# MICOS complex subunit (5567167) in Aedes aegypti

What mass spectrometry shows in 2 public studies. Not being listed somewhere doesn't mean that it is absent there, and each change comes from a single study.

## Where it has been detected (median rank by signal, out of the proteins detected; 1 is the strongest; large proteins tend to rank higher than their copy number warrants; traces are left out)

  adult female; rank 290 of 450 (1 study)
  testis (Aedes aegypti with Wolbachia pipientis); rank 830 of 2400 (1 study)
  larva; rank 580 of 860 (1 study)

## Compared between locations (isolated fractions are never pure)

  early embryo vs testis [Aedes aegypti]: quantified only in testis (n=3)